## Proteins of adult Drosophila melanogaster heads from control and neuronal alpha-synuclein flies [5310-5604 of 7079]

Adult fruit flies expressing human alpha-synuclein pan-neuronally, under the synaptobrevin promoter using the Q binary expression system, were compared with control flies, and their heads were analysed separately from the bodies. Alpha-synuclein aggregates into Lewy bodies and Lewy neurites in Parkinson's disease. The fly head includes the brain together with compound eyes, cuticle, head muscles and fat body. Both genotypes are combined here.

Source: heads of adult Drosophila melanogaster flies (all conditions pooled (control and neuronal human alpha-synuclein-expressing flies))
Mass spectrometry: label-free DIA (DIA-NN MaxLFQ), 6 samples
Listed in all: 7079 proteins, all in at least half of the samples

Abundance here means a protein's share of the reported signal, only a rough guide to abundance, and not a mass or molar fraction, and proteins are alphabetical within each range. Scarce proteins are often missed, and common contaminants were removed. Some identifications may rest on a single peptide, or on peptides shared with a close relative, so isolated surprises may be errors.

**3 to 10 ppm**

| Symbol | Protein id | Protein name |
| --- | --- | --- |
| 150482_at | Q9VCD2 | GH05104p |
| 5-HT7 | P20905 | 5-hydroxytryptamine receptor 1 |
| Ac78C | Q9VP76 | Adenylyl cyclase 78C |
| Afti | A0A4D6K2J4 | Aftiphilin, isoform E |
| AlaRS-m | Q9VRJ1 | Alanine--tRNA ligase, mitochondrial |
| Alg13 | Q9VAP1 | N-acetylglucosaminyldiphosphodolichol N-acetylglucosaminyltransferase |
| Alg14 | Q9VXU7 | ALG14, UDP-N-acetylglucosaminyltransferase subunit |
| alpha-Est9 | Q9VIB1 | Carboxylic ester hydrolase |
| alpha-Man-Ib | Q9VAP8 | alpha-1,2-Mannosidase |
| anon-EST:Posey170 | E1JIB4 | Uncharacterized protein, isoform E |
| anon-EST:Posey267 | Q9VXR8 | Mitochondrial inner membrane protease subunit |
| anon-WO0257455.15 | Q9VPW3 | non-specific serine/threonine protein kinase |
| Arc2 | Q7JV70 | Activity-regulated cytoskeleton associated protein 2 |
| Arp8 | Q9VX09 | Actin-related protein 8 |
| Asun | Q9VEX5 | Protein asunder |
| Atg16 | B7Z0R7 | Autophagy-related 16, isoform F |
| Atg4b | Q9VF80 | Cysteine protease |
| ave | Q8ML92 | Protein aveugle |
| baz | Q0KHR3 | Bazooka, isoform B |
| BcDNA.GH08385 | Q9Y124 | BcDNA.GH08385 |
| BcDNA:AT17081 | A8DYM8 | Uncharacterized protein, isoform G |
| BcDNA:GH08773 | Q9VET1 | FI07620p |
| BcDNA:RH33060 | Q9W152 | RH33060p |
| BORCS6 | Q9W0Q3 | BLOC-1 related complex subunit 6, isoform A |
| bru3 | A0A6M3Q6L8 | Bruno 3, isoform Q |
| BRWD3 | Q9VC96 | BRWD3 |
| btl | Q09147 | Fibroblast growth factor receptor homolog 2 |
| Buffy | Q8T8Y5 | AT16536p |
| bug | Q7JXE1 | Bunker gear |
| Bug22 | Q9VKV8 | Cilia- and flagella-associated protein 20 |
| c-SP48 | Q9W1X6 | GH06673p |
| C1GalTA | Q7K237 | Glycoprotein-N-acetylgalactosamine 3-beta-galactosyltransferase 1 |
| cactin | Q9VR99 | Splicing factor Cactin |
| caps | A0A0S0WP14 | Capricious, isoform E |
| CARPA | Q9W3P7 | Carbonic anhydrase-related protein A, isoform B |
| CARPB | Q9W316 | Carbonic anhydrase-related protein B, isoform A |
| Ccp84Ae | O97062 | Ccp84Ae |
| Cdc16 | Q9VCN6 | Cell division cycle 16 |
| Cdk5alpha | Q9V3H5 | Cyclin-dependent kinase 5 activator |
| Cdk7 | Q24216 | Cell division protein kinase 7 |
| Cdk9 | O17432 | Cyclin-dependent kinase 9 |
| Cep164 | Q9VXK9 | Centrosomal protein 164, isoform A |
| CG11837 | Q9VAQ5 | Probable dimethyladenosine transferase |
| CG12096 | Q9VYG1 | 26S proteasome non-ATPase regulatory subunit 5 |
| CG13923 | Q9W081 | AT01075p |
| CG15607 | A1ZAP8 | Uncharacterized protein, isoform C |
| CG16790 | Q9VHB3 | U6 snRNA phosphodiesterase 1 |
| CG17486 | Q5LJP9 | Asparagine synthetase domain-containing protein CG17486 |
| CG1809 | Q9I7R7 | GH15549p |
| CG1846 | Q9VY47 | Phosphatidylinositol-3,4-bisphosphate 4-phosphatase |
| CG18473 | Q9VHF2 | Phosphotriesterase-related protein |
| CG30279 | Q9W280 | GH11358p |
| CG3149 | Q9Y123 | Man(5)GlcNAc(2)-PP-dolichol translocation protein RFT1 |
| CG31555 | Q9VNI6 | Uncharacterized protein, isoform B |
| CG33108 | Q9VCE8 | Actin maturation protease |
| CG34242-RA | A1A6X2 | IP16893p |
| CG3817 | Q9VFE6 | RRP15-like protein |
| CG40500 | Q0KHN6 | Uncharacterized protein, isoform C |
| CG6316 | Q8SZY9 | LD47413p |
| CG8135 | Q8MRQ4 | LMBR1 domain-containing protein 2 homolog |
| CG8303 | A1ZAI3 | Putative fatty acyl-CoA reductase CG8303 |
| CG9487 | A8DYY0 | Uncharacterized protein, isoform A |
| cid | Q9V6Q2 | Histone H3-like centromeric protein cid |
| Clamp | Q9V9N4 | Transcription factor Clamp |
| cnk | Q7KNQ9 | Connector enhancer of KSR protein CNK |
| Cpr78Cb | Q9VP55 | Cuticular protein 78Cb, isoform A |
| CT15890 | Q9VV09 | Uncharacterized protein, isoform B |
| CT17296 | Q9VBE6 | GH15286p |
| CT7856 | Q9V4B8 | RE68558p |
| Ctu1 | Q7JWW5 | Cytoplasmic tRNA 2-thiolation protein 1 |
| cue | Q95RU0 | Protein cueball |
| cysu | Q9VEJ9 | Curly Su |
| DCTN3-p24 | Q9W1V8 | CG9893 protein |
| dgt1 | A0A0B4LHU7 | KAT8 regulatory NSL complex subunit 2 |
| Diap1 | Q24306 | Death-associated inhibitor of apoptosis 1 |
| Diap2 | Q24307 | Death-associated inhibitor of apoptosis 2 |
| DIP-alpha | Q9W4R3 | Dpr-interacting protein alpha, isoform A |
| DIP-theta | Q9VMN6 | Dpr-interacting protein theta |
| Dmel\CG10005 | Q8MYX4 | RE59626p |
| Dmel\CG10089 | M9PI51 | Dual specificity protein phosphatase 15 |
| Dmel\CG10465 | Q7JZ62 | RE57120p |
| Dmel\CG10631 | Q9VIS5 | Uncharacterized protein |
| Dmel\CG10907 | Q9VTN7 | Spliceosome-associated protein CWC27 homolog |
| Dmel\CG11835 | Q9VPR2 | Transcription factor BTF3 |
| Dmel\CG12075 | Q9W3B8 | LP09875p |
| Dmel\CG12093 | Q9VZX8 | AT02196p |
| Dmel\CG12253 | Q9VKM0 | LD32974p |
| Dmel\CG12848 | Q9W114 | IP05433p |
| Dmel\CG12991 | M9PJQ1 | Uncharacterized protein, isoform E |
| Dmel\CG13016 | A1Z9L5 | FI21814p1 |
| Dmel\CG13856 | Q9VD16 | IP06563p |
| Dmel\CG13954 | A1Z7U1 | Uncharacterized protein, isoform C |
| Dmel\CG14186 | Q9VW76 | GH12423p |
| Dmel\CG14982 | Q9VZK7 | Uncharacterized protein, isoform B |
| Dmel\CG15019 | Q9VZC8 | GEO12024p1 |
| Dmel\CG15169 | Q9VJ23 | Uncharacterized protein |
| Dmel\CG15445 | Q9VRF3 | LD38858p |
| Dmel\CG15522 | Q9VAD7 | RH37294p |
| Dmel\CG15747 | Q9VYE3 | FI21110p1 |
| Dmel\CG1575 | Q9W3K4 | LD45266p |
| Dmel\CG1582 | Q9VZ55 | Putative ATP-dependent RNA helicase DHX57 |
| Dmel\CG1620 | A1Z6Z7 | Uncharacterized protein, isoform A |
| Dmel\CG1636 | Q9W3G7 | LD42063p |
| Dmel\CG1671 | Q7JQT9 | LD47550p |
| Dmel\CG16753 | Q9VZV8 | LD46404p |
| Dmel\CG17508 | A1Z6G4 | RE41154p1 |
| Dmel\CG18011 | Q7K1V0 | LD39136p |
| Dmel\CG18304 | M9PCE3 | Uncharacterized protein, isoform D |
| Dmel\CG18596 | Q9VD22 | LP02352p |
| Dmel\CG2063 | Q7K0K1 | LP07727p |
| Dmel\CG2186 | A0A6H2EEJ8 | Uncharacterized protein, isoform C |
| Dmel\CG2701 | O76912 | EG:95B7.9 protein |
| Dmel\CG2972 | Q9W2Y4 | RNA-binding protein NOB1 |
| Dmel\CG32448 | Q8IPS9 | Small integral membrane protein 8 |
| Dmel\CG3308 | Q9VDC1 | Deoxyribonuclease TATDN1 |
| Dmel\CG3632 | Q7YU03 | Phosphatidylinositol-3-phosphate phosphatase |
| Dmel\CG3744 | Q9VC19 | Uncharacterized protein, isoform D |
| Dmel\CG3894 | Q9W112 | Neuralized-like protein 2 |
| Dmel\CG4230 | M9PB41 | Uncharacterized protein, isoform C |
| Dmel\CG4291 | Q9VPU4 | FI17537p1 |
| Dmel\CG4887 | Q9VPY4 | FI21118p1 |
| Dmel\CG5281 | Q9VGN6 | RH69884p |
| Dmel\CG5466 | Q9VDK2 | GH15831p |
| Dmel\CG5555 | A0A0B4KHR2 | BRCA1-associated protein |
| Dmel\CG5726 | Q7JRH5 | RE28271p |
| Dmel\CG5850 | M9PD30 | Uncharacterized protein, isoform G |
| Dmel\CG5895 | Q9VUX4 | RE10370p |
| Dmel\CG6012 | Q9VJG8 | MIP25013p |
| Dmel\CG6191 | A0A0B4KF19 | Uncharacterized protein, isoform C |
| Dmel\CG6674 | Q9VT74 | Protein TSSC4 |
| Dmel\CG6700 | Q9VKP5 | Uncharacterized protein, isoform A |
| Dmel\CG6937 | Q9VCY1 | RRM domain-containing protein |
| Dmel\CG7246 | Q9W397 | RE67794p |
| Dmel\CG7420 | M9PAZ8 | Uncharacterized protein, isoform B |
| Dmel\CG7985 | Q9VEB8 | Hexosaminidase D |
| Dmel\CG8097 | Q9VXT0 | RE16047p |
| Dmel\CG8311 | A1ZAI1 | Dolichol kinase |
| Dmel\CG8738 | A1Z7H8 | Peptidase S1 domain-containing protein |
| Dmel\CG8892 | Q7K4I5 | UBX domain-containing protein 7 |
| Dmel\CG9578 | Q9W5W6 | TIP41-like protein |
| Dmel\CG9631 | Q9Y122 | BcDNA.GH08420 |
| Dmel\CG9839 | Q9VHL1 | LD40589p |
| dos | Q9VZZ9 | Protein daughter of sevenless |
| Dph1 | Q9VTM2 | 2-(3-amino-3-carboxypropyl)histidine synthase |
| dpr12 | A1Z6H9 | Defective proboscis extension response 12, isoform C |
| dpr14 | Q9W3N2 | Defective proboscis extension response 14, isoform A |
| Dredd | Q8IRY7 | Caspase-8 |
| dSpb1 | Q9VXK5 | Putative rRNA methyltransferase |
| Dus4 | Q9VJ06 | LD05576p |
| Dysb | Q9VVT5 | Dysbindin protein homolog |
| eap | Q8SXB3 | 4'-phosphopantetheinyl transferase |
| Edem1 | M9PG98 | alpha-1,2-Mannosidase |
| EG:100G10.1 | O76861 | EG:100G10.1 protein |
| Elovl7 | Q9VHX7 | Very long chain fatty acid elongase 7 |
| enok | Q9W1A9 | Histone acetyltransferase |
| FIG4 | Q9VR06 | FIG4 phosphoinositide 5-phosphatase |
| Flad1 | Q9VYI5 | FAD synthase |
| Fur1 | P26016 | Furin-like protease 1, isoforms 1/1-X/2 |
| Gdap1 | Q9VRJ3 | Gdap1, isoform A |
| Gem3 | Q9V3C4 | RNA helicase |
| Gfrl | A0A0B4K7J4 | Glial cell line-derived neurotrophic family receptor-like, isoform E |
| gi23171351 | Q9VF91 | FI21235p1 |
| GlcAT-S | Q9VLA1 | Galactosylgalactosylxylosylprotein 3-beta-glucuronosyltransferase S |
| Golgin104 | Q9VV40 | Golgin 104 |
| HDAC3 | Q7KTS4 | Histone deacetylase |
| hng3 | Q9W0N1 | Hinge3, isoform A |
| hop | Q24592 | Tyrosine-protein kinase hopscotch |
| Hs2st | P25722 | Heparin sulfate O-sulfotransferase |
| Hsp22 | P02515 | Heat shock protein 22 |
| hth | O46339 | Homeobox protein homothorax |
| Ids | Q9VZP8 | Iduronate 2-sulfatase |
| IM33 | Q9VQT8 | Immune induced molecule 33, isoform A |
| Iml1 | Q9W0E3 | GATOR complex protein Iml1 |
| IntS12 | Q9VBB3 | Integrator complex subunit 12 |
| IntS4 | Q9W3E1 | Integrator complex subunit 4 |
| jigr1 | Q9VBP5 | Jing interacting gene regulatory 1, isoform A |
| Kdm2 | Q9VHH9 | JmjC domain-containing histone demethylation protein 1 |
| key | Q9GYV5 | NF-kappa-B essential modulator |
| Klp31E | Q9VKW4 | Kinesin-like protein at 31E, isoform A |
| Klp98A | Q9VB25 | Kinesin-like protein Klp98A |
| l(3)05822 | Q9VE96 | LD44138p |
| lace | Q9V3F2 | serine C-palmitoyltransferase |
| Lcp65Ac | P92181 | Cuticle protein DCP2 |
| mah | Q9VC02 | Mahogany |
| Mal-B1 | Q9VKE6 | Maltase B1 |
| mats | Q95RA8 | MOB kinase activator-like 1 |
| mei-P26 | A0A4D6K5H4 | Meiotic P26, isoform F |
| Mettl14 | Q9VLP7 | N(6)-adenosine-methyltransferase non-catalytic subunit METTL14 |
| Mettl3 | Q9VCE6 | N(6)-adenosine-methyltransferase MT-A70-like protein |
| Mfap1 | Q9W062 | Microfibrillar-associated protein 1 |
| MFS10 | Q9VYG7 | FI19708p1 |
| Mkp3 | Q9VVW5 | Dual specificity protein phosphatase Mpk3 |
| mldr | Q9W413 | Mitochondrial ribonuclease P catalytic subunit |
| mmy | Q9Y0Z0 | UDP-N-acetylglucosamine diphosphorylase |
| Mondo | Q9VID4 | LD38259p |
| mRpL48 | Q9VQ35 | Mitochondrial ribosomal protein L48, isoform A |
| mRpS18C | Q9VA81 | GEO10172p1 |
| mrt | Q9VB49 | Martik, isoform A |
| MYPT-75D | Q8SY34 | LD46604p |
| N | P07207 | Neurogenic locus Notch protein |
| Ndfip | Q9VVJ5 | Nedd4 family interacting protein |
| neat | Q7K4I4 | LD38576p |
| Nepl10 | A1Z910 | Neprilysin-like 10 |
| nero | Q9V9U4 | Deoxyhypusine hydroxylase |
| nmdyn-D6 | Q9VY27 | Nucleoside diphosphate kinase |
| nonA-l | Q24113 | Protein no-on-transient A |
| Nost | X2JAX8 | Nostrin, isoform H |
| Ns3 | Q9W590 | Large subunit GTPase 1 homolog |
| Nsun6 | Q8IPS4 | FI01826p |
| Ntmt | Q6NN40 | Alpha N-terminal protein methyltransferase 1 |
| nudE | Q9VT70 | Nuclear distribution protein nudE homolog |
| Obp19a | Q9VR94 | General odorant-binding protein 19a |
| Obp57c | Q9V931 | General odorant-binding protein 57c |
| Obp84a | P54194 | General odorant-binding protein 84a |
| Orai | Q9U6B8 | Calcium release-activated calcium channel protein 1 |
| p8 | Q9VKC5 | RH17958p |
| Pdk1 | Q9W0V1 | 3-phosphoinositide-dependent protein kinase 1 |
| pdm3 | A0A0B4JD55 | Pou domain motif 3, isoform F |
| PEK | Q9NIV1 | Eukaryotic translation initiation factor 2-alpha kinase |
| peo | Q7K4V4 | Protein pendolino |
| Pez | Q9V3V3 | Pez, isoform A |
| ph-p | P39769 | Polyhomeotic-proximal chromatin protein |
| PIG-L | A0A0B4K6Q5 | N-acetylglucosaminylphosphatidylinositol deacetylase |
| PIG-M | Q9W2E4 | GPI mannosyltransferase 1 |
| Pmvk | Q9VIT2 | Phosphomevalonate kinase |
| PNUTS | Q7KU01 | Phosphatase 1 nuclear targeting subunit, isoform D |
| Polr3H | Q9VTL6 | DNA-directed RNA polymerase III subunit RPC8 |
| ppk17 | Q9VJI4 | Pickpocket 17, isoform A |
| Proc-R | Q9W4H3 | Proctolin receptor, isoform A |
| pros | P29617 | Homeobox protein prospero |
| Prp4k | X2JAG8 | PRP4 pre-mRNA-processing factor 4 homolog |
| prt | Q9VCJ5 | Portabella |
| pths | Q9VIF6 | ATP-dependent RNA helicase DDX47 |
| Pus10 | Q9VPK7 | Putative tRNA pseudouridine synthase Pus10 |
| Rab40 | Q8IR80 | RE54550p |
| rad | X2JDH0 | Radish, isoform I |
| RasGAP1 | P48423 | GTPase-activating protein |
| Rbbp5 | Q9VPH8 | Retinoblastoma-binding protein 5 homolog |
| Rbm13 | Q9W3B2 | Protein MAK16 homolog |
| Rgk1 | A1ZBJ6 | Rad, Gem/Kir family member 1, isoform B |
| Rhau | Q8SWT2 | RNA helicase |
| rop-1 | Q9W4R7 | GH25737p |
| Rrp47 | Q9VXL4 | Nuclear nucleic acid-binding protein C1D |
| Sbat | Q8IPZ7 | N-alpha-acetyltransferase 38, NatC auxiliary subunit |
| scat | Q9VLC0 | Vacuolar protein sorting-associated protein 54 |
| SDS3 | Q9VWG2 | FI07430p |
| Sema2a | Q24323 | Semaphorin-2A |
| serp | Q9VW34 | FI03450p |
| Set2 | Q9VYD1 | Histone-lysine N-methyltransferase Set2 |
| Sidpn | Q9VJ16 | GH26014p |
| smal | R9PY37 | Smoke alarm, isoform D |
| SMC2 | Q7KK96 | Structural maintenance of chromosomes protein |
| Smr | M9PGZ8 | Smrter, isoform G |
| Snx17 | Q9VL28 | LD15323p |
| Spec2 | Q9VNE7 | CDC42 small effector protein homolog |
| SPH97 | Q9VZI5 | Peptidase S1 domain-containing protein |
| Sr-CI | Q9V3H7 | SR-CI |
| Ssk | Q9VW87 | Protein snakeskin |
| Ssu72 | Q9VWE4 | Protein-serine/threonine phosphatase |
| Stard7 | Q9VJZ2 | LD05321p |
| step | Q0E8N2 | MIP16918p |
| Stlk | P83098 | STE20-related kinase adapter protein stlk |
| Strump | Q9VUY8 | WASH complex subunit homolog 5 |
| su(sable) | P22293 | Protein suppressor of sable |
| Su(z)2 | P25172 | Protein suppressor 2 of zeste |
| Sugb | Q9VTL9 | Sugar baby, isoform C |
| Taf2 | Q24325 | Transcription initiation factor TFIID subunit 2 |
| TBC1D5 | Q9VFX6 | GH10459p |
| Tbp | P20227 | TATA-box-binding protein |
| Tdc1 | A1Z6N2 | FI02861p |
| Tfb1 | Q960E8 | General transcription factor IIH subunit 1 |
| tfc | Q8IRH8 | LP02252p |
| TfIIEbeta | O96881 | Transcription initiation factor IIE subunit beta |
| THADA | Q9VWB9 | tRNA (32-2'-O)-methyltransferase regulator THADA |
| Tim10 | Q9W2D6 | Mitochondrial import inner membrane translocase subunit Tim10 |
| Timm29 | Q9W4R8 | RE03721p |
| TkR99D | P30975 | Tachykinin-like peptides receptor 99D |
| Tmem43 | Q9VSB9 | Transmembrane protein 43 homolog |
| Tmhs | Q9W068 | LP10272p |
| Tpst | Q9VYB7 | Protein-tyrosine sulfotransferase |
| Trissin | Q4V645 | Trissin |
| Trpm | A8DYE2 | Transient receptor potential cation channel trpm |
| Tsf3 | A1ZAC0 | Transferrin |
| tsl | P40689 | Torso-like protein |
| Tsr1 | Q9VP47 | Pre-rRNA-processing protein TSR1 homolog |
| TTLL15 | Q9VGW2 | LD09343p |
| twz | D5SHR0 | BTB/POZ domain-containing protein Tiwaz |
| U3-55K | Q8MSW9 | LD17611p |
| Ubc2 | P52485 | Ubiquitin-conjugating enzyme E2-24 kDa |
| Upf3 | Q9W1H3 | FI21285p1 |
| Usp20-33 | Q7JW61 | Ubiquitin carboxyl-terminal hydrolase |
| veil | Q7K0L5 | 5'-nucleotidase |
| Vps52 | Q9VMQ8 | Vacuolar protein sorting-associated protein 52 homolog |
| wit | M9PE88 | Receptor protein serine/threonine kinase |
| wun2 | Q7KGH1 | FI04477p |